Title: Protein abundance in human HL-60 promyelocytic leukemia cells with and without HAX1 (rows 1–390 of 5853)

HL-60 is a human acute myeloid leukemia line with promyelocyte-like features, widely used as a model of neutrophil differentiation. HAX1 is a mitochondria-associated protein whose loss causes Kostmann disease, a severe congenital neutropenia in which neutrophil maturation stalls. Whole-cell proteomes of unmodified HL-60 cells and a CRISPR/Cas9 HAX1 knockout line, grown in standard serum-containing medium, are combined here to describe what these cells contain.

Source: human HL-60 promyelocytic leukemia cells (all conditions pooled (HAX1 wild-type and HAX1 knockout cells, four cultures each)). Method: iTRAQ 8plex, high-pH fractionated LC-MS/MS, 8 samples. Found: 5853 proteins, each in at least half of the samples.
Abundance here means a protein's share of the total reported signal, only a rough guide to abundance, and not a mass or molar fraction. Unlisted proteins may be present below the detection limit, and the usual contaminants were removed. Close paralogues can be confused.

Gene name	Protein	Amount (%)
EEF1A1/EEF1A1P5	Elongation factor 1-alpha 1	0.55
HSP90AB1	Heat shock protein HSP 90-beta	0.5
ACTG1/ACTB	Actin, cytoplasmic 2	0.36
EEF2	Elongation factor 2	0.34
HSPD1	60 kDa heat shock protein, mitochondrial	0.33
HSPA8	Heat shock cognate 71 kDa protein	0.33
MYH9	Myosin-9	0.32
ENO1	Alpha-enolase	0.31
PRKDC	DNA-dependent protein kinase catalytic subunit	0.31
TUBB4B/TUBB4A	Tubulin beta-4B chain	0.29
CALR	Calreticulin	0.28
GAPDH	Glyceraldehyde-3-phosphate dehydrogenase	0.27
MSN	Moesin	0.27
PKM	Pyruvate kinase PKM	0.26
AHNAK	Neuroblast differentiation-associated protein AHNAK	0.25
FASN	Fatty acid synthase	0.24
TUBA1B	Tubulin alpha-1B chain	0.24
CLTC	Clathrin heavy chain 1	0.23
DYNC1H1	Cytoplasmic dynein 1 heavy chain 1	0.23
FLNA	Filamin-A	0.23
LRPPRC	Leucine-rich PPR motif-containing protein, mitochondrial	0.22
ALDOA	Fructose-bisphosphate aldolase A	0.21
TLN1	Talin-1	0.21
MPO	Myeloperoxidase	0.2
PGK1	Phosphoglycerate kinase 1	0.2
CCT8	T-complex protein 1 subunit theta	0.2
H4C1	Histone H4	0.19
LCP1	Plastin-2	0.19
ACTN4	Alpha-actinin-4	0.18
HSPA5	Endoplasmic reticulum chaperone BiP	0.17
EIF4A1	Eukaryotic initiation factor 4A-I	0.17
HNRNPM	Heterogeneous nuclear ribonucleoprotein M	0.17
SNRNP200	U5 small nuclear ribonucleoprotein 200 kDa helicase	0.16
ATP5F1B	ATP synthase F(1) complex subunit beta, mitochondrial	0.16
PRPF8	Pre-mRNA-processing-splicing factor 8	0.16
NCL	Nucleolin	0.16
HNRNPU	Heterogeneous nuclear ribonucleoprotein U	0.16
CCT3	T-complex protein 1 subunit gamma	0.15
CCT7	T-complex protein 1 subunit eta	0.15
HSP90B1	Endoplasmin	0.15
HNRNPA2B1	Heterogeneous nuclear ribonucleoproteins A2/B1	0.15
HSP90AA1	Heat shock protein HSP 90-alpha	0.15
VIM	Vimentin	0.15
EPRS1	Bifunctional glutamate/proline--tRNA ligase	0.15
HNRNPD	Heterogeneous nuclear ribonucleoprotein D0	0.14
CFL1	Cofilin-1	0.14
H2BC14/H2BC15/H2BC9/…	Histone H2B type 1-M	0.14
IQGAP1	Ras GTPase-activating-like protein IQGAP1	0.14
PARP1	Poly [ADP-ribose] polymerase 1	0.14
MCM4	DNA replication licensing factor MCM4	0.14
VCP	Transitional endoplasmic reticulum ATPase	0.14
TCP1	T-complex protein 1 subunit alpha	0.14
MACF1	Microtubule-actin cross-linking factor 1, isoforms 1/2/3/4/5	0.13
CCT2	T-complex protein 1 subunit beta	0.13
CAD	Multifunctional protein CAD	0.13
CHD4	Chromodomain-helicase-DNA-binding protein 4	0.13
TPI1	Triosephosphate isomerase	0.13
CCT6A	T-complex protein 1 subunit zeta	0.13
DDX21	Nucleolar RNA helicase 2	0.13
SND1	Staphylococcal nuclease domain-containing protein 1	0.13
SPTAN1	Spectrin alpha chain, non-erythrocytic 1	0.13
IPO5	Importin-5	0.13
DHX9	ATP-dependent RNA helicase A	0.13
MKI67	Proliferation marker protein Ki-67	0.13
CCT5	T-complex protein 1 subunit epsilon	0.13
PLEC	Plectin	0.13
AARS1	Alanine--tRNA ligase, cytoplasmic	0.13
PA2G4	Proliferation-associated protein 2G4	0.13
ACLY	ATP-citrate synthase	0.13
MCM5	DNA replication licensing factor MCM5	0.12
RANBP2	E3 SUMO-protein ligase RanBP2	0.12
PCNA	Proliferating cell nuclear antigen	0.12
TPR	Nucleoprotein TPR	0.12
ATP5F1A	ATP synthase F(1) complex subunit alpha, mitochondrial	0.12
MCM2	DNA replication licensing factor MCM2	0.12
HSPA9	Stress-70 protein, mitochondrial	0.12
SF3B3	Splicing factor 3B subunit 3	0.12
HNRNPK	Heterogeneous nuclear ribonucleoprotein K	0.12
NPM1	Nucleophosmin	0.12
HYOU1	Hypoxia up-regulated protein 1	0.12
NUMA1	Nuclear mitotic apparatus protein 1	0.12
TOP2A	DNA topoisomerase 2-alpha	0.12
VARS1	Valine--tRNA ligase	0.11
XRCC5	X-ray repair cross-complementing protein 5	0.11
MCM7	DNA replication licensing factor MCM7	0.11
HSPA4	Heat shock 70 kDa protein 4	0.11
PPIA	Peptidyl-prolyl cis-trans isomerase A	0.11
TOP2B	DNA topoisomerase 2-beta	0.11
MCM6	DNA replication licensing factor MCM6	0.11
DNMT1	DNA (cytosine-5)-methyltransferase 1	0.11
IARS1	Isoleucine--tRNA ligase, cytoplasmic	0.11
XRCC6	X-ray repair cross-complementing protein 6	0.11
ANXA6	Annexin A6	0.11
SF3B1	Splicing factor 3B subunit 1	0.11
MCM3	DNA replication licensing factor MCM3	0.11
EEF1G	Elongation factor 1-gamma	0.11
RPS3	Small ribosomal subunit protein uS3	0.11
GCN1	Stalled ribosome sensor GCN1	0.1
HNRNPR	Heterogeneous nuclear ribonucleoprotein R	0.1
STIP1	Stress-induced-phosphoprotein 1	0.1
ATIC	Bifunctional purine biosynthesis protein ATIC	0.1
UBA1	Ubiquitin-like modifier-activating enzyme 1	0.1
GARS1	Glycine--tRNA ligase	0.1
TARS1	Threonine--tRNA ligase 1, cytoplasmic	0.1
PDIA3	Protein disulfide-isomerase A3	0.1
P4HB	Protein disulfide-isomerase	0.1
GSTP1	Glutathione S-transferase P	0.1
RPL5	Large ribosomal subunit protein uL18	0.1
YWHAE	14-3-3 protein epsilon	0.1
ILF3	Interleukin enhancer-binding factor 3	0.1
COPA	Coatomer subunit alpha	0.099
EIF3A	Eukaryotic translation initiation factor 3 subunit A	0.099
MDH2	Malate dehydrogenase, mitochondrial	0.099
TUFM	Elongation factor Tu, mitochondrial	0.099
RACK1	Small ribosomal subunit protein RACK1	0.098
TFRC	Transferrin receptor protein 1	0.098
DDX3X/DDX3Y	ATP-dependent RNA helicase DDX3X	0.097
HNRNPA1/HNRNPA1L2	Heterogeneous nuclear ribonucleoprotein A1	0.096
HMGB1/HMGB1P1	High mobility group protein B1	0.096
PABPC1	Polyadenylate-binding protein 1	0.096
SMCHD1	Structural maintenance of chromosomes flexible hinge domain-containing protein 1	0.096
SMC1A	Structural maintenance of chromosomes protein 1A	0.096
TPP2	Tripeptidyl-peptidase 2	0.096
XPO1	Exportin-1	0.095
SUPT16H	FACT complex subunit SPT16	0.095
LARS1	Leucine--tRNA ligase, cytoplasmic	0.095
EIF3B	Eukaryotic translation initiation factor 3 subunit B	0.095
CCT4	T-complex protein 1 subunit delta	0.094
NASP	Nuclear autoantigenic sperm protein	0.094
GPI	Glucose-6-phosphate isomerase	0.094
SPTBN1	Spectrin beta chain, non-erythrocytic 1	0.094
TRIM28	Transcription intermediary factor 1-beta	0.093
PDIA4	Protein disulfide-isomerase A4	0.093
EFTUD2	116 kDa U5 small nuclear ribonucleoprotein component	0.093
CAT	Catalase	0.092
YARS1	Tyrosine--tRNA ligase, cytoplasmic	0.092
EIF4G2	Eukaryotic translation initiation factor 4 gamma 2	0.091
HSPH1	Heat shock protein 105 kDa	0.091
PRDX1	Peroxiredoxin-1	0.091
LDHA	L-lactate dehydrogenase A chain	0.091
PYGL	Glycogen phosphorylase, liver form	0.091
NAA15	N-alpha-acetyltransferase 15, NatA auxiliary subunit	0.091
CANX	Calnexin	0.09
XPO5	Exportin-5	0.09
KARS1	Lysine--tRNA ligase	0.09
CSE1L	Exportin-2	0.09
LDHB	L-lactate dehydrogenase B chain	0.09
SYNCRIP	Heterogeneous nuclear ribonucleoprotein Q	0.09
UPF1	Regulator of nonsense transcripts 1	0.089
ARHGDIB	Rho GDP-dissociation inhibitor 2	0.089
GART	Trifunctional purine biosynthetic protein adenosine-3	0.089
RPN1	Dolichyl-diphosphooligosaccharide--protein glycosyltransferase subunit 1	0.089
SHMT2	Serine hydroxymethyltransferase, mitochondrial	0.089
DHX15	ATP-dependent RNA helicase DHX15	0.089
TKT	Transketolase	0.088
NME2	Nucleoside diphosphate kinase B	0.088
FUBP1	Far upstream element-binding protein 1	0.088
SMARCA5	SWI/SNF-related matrix-associated actin-dependent regulator of chromatin subfamily A member 5	0.087
RUVBL2	RuvB-like 2	0.086
SFPQ	Splicing factor, proline- and glutamine-rich	0.085
ATP1A1	Sodium/potassium-transporting ATPase subunit alpha-1	0.085
LMNB1	Lamin-B1	0.084
GANAB	Neutral alpha-glucosidase AB	0.084
KTN1	Kinectin	0.084
GMPS	GMP synthase [glutamine-hydrolyzing]	0.084
HADHA	Trifunctional enzyme subunit alpha, mitochondrial	0.083
RPLP0/RPLP0P6	Large ribosomal subunit protein uL10	0.083
MARS1	Methionine--tRNA ligase, cytoplasmic	0.083
GTF2I	General transcription factor II-I	0.082
SSB	Lupus La protein	0.082
EIF5B	Eukaryotic translation initiation factor 5B	0.082
TRAP1	Heat shock protein 75 kDa, mitochondrial	0.082
SF3B2	Splicing factor 3B subunit 2	0.082
HUWE1	E3 ubiquitin-protein ligase HUWE1	0.081
SERBP1	SERPINE1 mRNA-binding protein 1	0.081
DDX5	Probable ATP-dependent RNA helicase DDX5	0.08
NONO	Non-POU domain-containing octamer-binding protein	0.08
COPB2	Coatomer subunit beta'	0.079
RPL3	Large ribosomal subunit protein uL3	0.079
TMPO	Lamina-associated polypeptide 2, isoform alpha	0.079
EIF4G1	Eukaryotic translation initiation factor 4 gamma 1	0.079
ECPAS	Proteasome adapter and scaffold protein ECM29	0.078
SRRT	Serrate RNA effector molecule homolog	0.078
IMMT	MICOS complex subunit MIC60	0.078
PDCD11	Protein RRP5 homolog	0.078
MTHFD1	C-1-tetrahydrofolate synthase, cytoplasmic	0.077
HNRNPH1	Heterogeneous nuclear ribonucleoprotein H	0.077
DDB1	DNA damage-binding protein 1	0.077
DIAPH1	Protein diaphanous homolog 1	0.077
SF3A1	Splicing factor 3A subunit 1	0.077
DDX17	Probable ATP-dependent RNA helicase DDX17	0.077
HNRNPC/HNRNPCL2	Heterogeneous nuclear ribonucleoproteins C1/C2	0.077
ACTN1	Alpha-actinin-1	0.076
ATP2A2	Sarcoplasmic/endoplasmic reticulum calcium ATPase 2	0.076
BAZ1B	Tyrosine-protein kinase BAZ1B	0.076
RPL4	Large ribosomal subunit protein uL4	0.076
POLR2A	DNA-directed RNA polymerase II subunit RPB1	0.075
COPB1	Coatomer subunit beta	0.075
PRRC2C	Protein PRRC2C	0.075
KHSRP	Far upstream element-binding protein 2	0.075
RPS27A/UBB/UBC	Ubiquitin-ribosomal protein eS31 fusion protein	0.075
FSCN1	Fascin	0.074
ACTR3	Actin-related protein 3	0.074
ILF2	Interleukin enhancer-binding factor 2	0.074
NUP153	Nuclear pore complex protein Nup153	0.074
CAND1	Cullin-associated NEDD8-dissociated protein 1	0.074
RPS4X	Small ribosomal subunit protein eS4, X isoform	0.073
RPSA	Small ribosomal subunit protein uS2	0.073
IMPDH2	Inosine-5'-monophosphate dehydrogenase 2	0.073
RUVBL1	RuvB-like 1	0.073
EEF1D	Elongation factor 1-delta	0.073
CTPS1	CTP synthase 1	0.073
RBBP4	Histone-binding protein RBBP4	0.073
NUP93	Nuclear pore complex protein Nup93	0.073
PPA1	Inorganic pyrophosphatase	0.073
DDX39B	Spliceosome RNA helicase DDX39B	0.072
HNRNPA3	Heterogeneous nuclear ribonucleoprotein A3	0.072
G3BP1	Ras GTPase-activating protein-binding protein 1	0.072
RPL9	Large ribosomal subunit protein uL6	0.072
AP1B1	AP-1 complex subunit beta-1	0.072
PFN1	Profilin-1	0.072
GEMIN5	Gem-associated protein 5	0.072
TOP1	DNA topoisomerase 1	0.072
SMC3	Structural maintenance of chromosomes protein 3	0.071
PGAM1	Phosphoglycerate mutase 1	0.071
DOCK2	Dedicator of cytokinesis protein 2	0.071
EIF3D	Eukaryotic translation initiation factor 3 subunit D	0.07
NUP210	Nuclear pore membrane glycoprotein 210	0.07
FKBP4	Peptidyl-prolyl cis-trans isomerase FKBP4	0.07
FLNB	Filamin-B	0.07
YWHAQ	14-3-3 protein theta	0.07
DDX1	ATP-dependent RNA helicase DDX1	0.07
HDLBP	Vigilin	0.07
ABCE1	ATP-binding cassette sub-family E member 1	0.07
UBR4	E3 ubiquitin-protein ligase UBR4	0.07
CLIC1	Chloride intracellular channel protein 1	0.07
SRSF1	Serine/arginine-rich splicing factor 1	0.069
ANPEP	Aminopeptidase N	0.069
CNOT1	CCR4-NOT transcription complex subunit 1	0.069
DARS1	Aspartate--tRNA ligase, cytoplasmic	0.069
PRMT1	Protein arginine N-methyltransferase 1	0.069
SMC4	Structural maintenance of chromosomes protein 4	0.069
WDR1	WD repeat-containing protein 1	0.069
IGF2BP1	Insulin-like growth factor 2 mRNA-binding protein 1	0.069
ACACA	Acetyl-CoA carboxylase 1	0.068
HNRNPL	Heterogeneous nuclear ribonucleoprotein L	0.068
NUP205	Nuclear pore complex protein Nup205	0.068
CKAP5	Cytoskeleton-associated protein 5	0.068
KPNB1	Importin subunit beta-1	0.068
ADAR	Double-stranded RNA-specific adenosine deaminase	0.068
USP7	Ubiquitin carboxyl-terminal hydrolase 7	0.067
QARS1	Glutamine--tRNA ligase	0.067
TAGLN2	Transgelin-2	0.067
SET	Protein SET	0.067
ARCN1	Coatomer subunit delta	0.067
IGF2R	Cation-independent mannose-6-phosphate receptor	0.067
FERMT3	Fermitin family homolog 3	0.067
ESYT1	Extended synaptotagmin-1	0.067
HADHB	Trifunctional enzyme subunit beta, mitochondrial	0.066
USP14	Ubiquitin carboxyl-terminal hydrolase 14	0.066
PSMD1	26S proteasome non-ATPase regulatory subunit 1	0.066
RPN2	Dolichyl-diphosphooligosaccharide--protein glycosyltransferase subunit 2	0.066
DDX46	Probable ATP-dependent RNA helicase DDX46	0.066
PSMD2	26S proteasome non-ATPase regulatory subunit 2	0.066
RRM1	Ribonucleoside-diphosphate reductase large subunit	0.065
NPEPPS	Puromycin-sensitive aminopeptidase	0.065
RPS2	Small ribosomal subunit protein uS5	0.065
PNP	Purine nucleoside phosphorylase	0.065
NAT10	RNA cytidine acetyltransferase	0.065
GLUD1/GLUD2	Glutamate dehydrogenase 1, mitochondrial	0.065
NARS1	Asparagine--tRNA ligase, cytoplasmic	0.065
MSH6	DNA mismatch repair protein Msh6	0.065
ASNS	Asparagine synthetase [glutamine-hydrolyzing]	0.065
MSH2	DNA mismatch repair protein Msh2	0.064
GSPT1	Eukaryotic peptide chain release factor GTP-binding subunit ERF3A	0.064
SMC2	Structural maintenance of chromosomes protein 2	0.064
EEF1B2	Elongation factor 1-beta	0.064
RIF1	Telomere-associated protein RIF1	0.064
TALDO1	Transaldolase	0.064
SMARCA4	SWI/SNF-related matrix-associated actin-dependent regulator of chromatin subfamily A member 4	0.064
LMNA	Prelamin-A/C	0.064
AHCY	Adenosylhomocysteinase	0.064
LARP1	La-related protein 1	0.063
NUP98	Nuclear pore complex protein Nup98-Nup96	0.063
PHB2	Prohibitin-2	0.063
RPS10	Small ribosomal subunit protein eS10	0.063
ARHGEF2	Rho guanine nucleotide exchange factor 2	0.063
NNT	NAD(P) transhydrogenase, mitochondrial	0.063
ALDH18A1	Delta-1-pyrroline-5-carboxylate synthase	0.063
PAICS	Bifunctional phosphoribosylaminoimidazole carboxylase/phosphoribosylaminoimidazole succinocarboxamide synthetase	0.063
PCBP2	Poly(rC)-binding protein 2	0.063
GDI2	Rab GDP dissociation inhibitor beta	0.062
RPS3A	Small ribosomal subunit protein eS1	0.062
DPP3	Dipeptidyl peptidase 3	0.062
HNRNPUL2	Heterogeneous nuclear ribonucleoprotein U-like protein 2	0.062
NCAPD2	Condensin complex subunit 1	0.062
H1-3	Histone H1.3	0.062
HK2	Hexokinase-2	0.061
SLC25A6	ADP/ATP translocase 3	0.061
NSUN2	RNA cytosine C(5)-methyltransferase NSUN2	0.061
RPL23A	Large ribosomal subunit protein uL23	0.061
PEBP1	Phosphatidylethanolamine-binding protein 1	0.06
EIF3L	Eukaryotic translation initiation factor 3 subunit L	0.06
VCL	Vinculin	0.06
CS	Citrate synthase, mitochondrial	0.06
UBA2	SUMO-activating enzyme subunit 2	0.06
NUP214	Nuclear pore complex protein Nup214	0.06
RAB1A	Ras-related protein Rab-1A	0.06
DDX19A	ATP-dependent RNA helicase DDX19A	0.06
CAPN1	Calpain-1 catalytic subunit	0.059
ABCF1	ATP-binding cassette sub-family F member 1	0.059
POLD1	DNA polymerase delta catalytic subunit	0.059
PTBP1	Polypyrimidine tract-binding protein 1	0.059
NOMO1	BOS complex subunit NOMO1	0.059
MYBBP1A	Myb-binding protein 1A	0.059
LAP3	Cytosol aminopeptidase	0.059
UGGT1	UDP-glucose:glycoprotein glucosyltransferase 1	0.059
ACTR2	Actin-related protein 2	0.059
CALM3/CALM2/CALM1	Calmodulin-3	0.059
VDAC2	Non-selective voltage-gated ion channel VDAC2	0.059
PSAT1	Phosphoserine aminotransferase	0.059
PTMA	Prothymosin alpha	0.059
NUDC	Nuclear migration protein nudC	0.059
EDC4	Enhancer of mRNA-decapping protein 4	0.058
HCFC1	Host cell factor 1	0.058
RPL12	Large ribosomal subunit protein uL11	0.058
PSMC3	26S proteasome regulatory subunit 6A	0.058
RPL23	Large ribosomal subunit protein uL14	0.058
PSMC5	26S proteasome regulatory subunit 8	0.058
LGALS1	Galectin-1	0.058
EZR	Ezrin	0.058
MATR3	Matrin-3	0.058
AP2A1	AP-2 complex subunit alpha-1	0.058
SUPT5H	Transcription elongation factor SPT5	0.058
CORO1A	Coronin-1A	0.057
PHGDH	D-3-phosphoglycerate dehydrogenase	0.057
HEATR1	HEAT repeat-containing protein 1	0.057
PDS5A	Sister chromatid cohesion protein PDS5 homolog A	0.057
CACYBP	Calcyclin-binding protein	0.057
TUBB	Tubulin beta chain	0.057
SART1	U4/U6.U5 tri-snRNP-associated protein 1	0.057
CDC5L	Cell division cycle 5-like protein	0.057
GRK2	Beta-adrenergic receptor kinase 1	0.057
APEX1	DNA repair nuclease/redox regulator APEX1	0.057
IDE	Insulin-degrading enzyme	0.057
RPL7	Large ribosomal subunit protein uL30	0.056
EIF2S1	Eukaryotic translation initiation factor 2 subunit 1	0.056
UTP20	Small subunit processome component 20 homolog	0.056
RARS1	Arginine--tRNA ligase, cytoplasmic	0.056
DDX27	Probable ATP-dependent RNA helicase DDX27	0.056
CCAR2	Cell cycle and apoptosis regulator protein 2	0.056
RPL17	Large ribosomal subunit protein uL22	0.056
SUPT6H	Transcription elongation factor SPT6	0.056
HNRNPF	Heterogeneous nuclear ribonucleoprotein F	0.056
RBM14	RNA-binding protein 14	0.056
NOP2	28S rRNA (cytosine(4447)-C(5))-methyltransferase	0.056
DHX30	ATP-dependent RNA helicase DHX30	0.056
EIF4A3	Eukaryotic initiation factor 4A-III	0.055
NME1	Nucleoside diphosphate kinase A	0.055
PSMD11	26S proteasome non-ATPase regulatory subunit 11	0.055
RANGAP1	Ran GTPase-activating protein 1	0.055
PDCD6IP	Programmed cell death 6-interacting protein	0.055
IPO7	Importin-7	0.055
DDX42	ATP-dependent RNA helicase DDX42	0.055
DNAJC7	DnaJ homolog subfamily C member 7	0.055
SSRP1	FACT complex subunit SSRP1	0.054
DIS3	Exosome complex exonuclease RRP44	0.054
EIF3C/EIF3CL	Eukaryotic translation initiation factor 3 subunit C	0.054
EIF3G	Eukaryotic translation initiation factor 3 subunit G	0.054
ARPC2	Actin-related protein 2/3 complex subunit 2	0.054
PGD	6-phosphogluconate dehydrogenase, decarboxylating	0.054
SLC25A5	ADP/ATP translocase 2	0.054
CAPRIN1	Caprin-1	0.054
H3C15	Histone H3.2	0.054
EIF3I	Eukaryotic translation initiation factor 3 subunit I	0.054
BZW2	eIF5-mimic protein 1	0.053
NUP155	Nuclear pore complex protein Nup155	0.053
PDIA6	Protein disulfide-isomerase A6	0.053
HK1	Hexokinase-1	0.053
PSMC2	26S proteasome regulatory subunit 7	0.053
PAK2	Serine/threonine-protein kinase PAK 2	0.053
AQR	RNA helicase aquarius	0.053
TCERG1	Transcription elongation regulator 1	0.052
MTREX	Exosome RNA helicase MTR4	0.052
SMARCC1	SWI/SNF complex subunit SMARCC1	0.052
HPRT1	Hypoxanthine-guanine phosphoribosyltransferase	0.052
ZC3HAV1	Zinc finger CCCH-type antiviral protein 1	0.052
TPT1	Translationally-controlled tumor protein	0.052
LMNB2	Lamin-B2	0.052
ASCC3	Activating signal cointegrator 1 complex subunit 3	0.052

Translation factors, chaperones, cytoskeletal proteins and glycolytic enzymes dominate the most abundant proteins, as expected for a proliferating leukemia line. Myeloperoxidase, the primary granule enzyme of the neutrophil lineage, ranks among them, consistent with the promyelocytic identity of these cells. Fatty acid synthase is also among the most abundant proteins.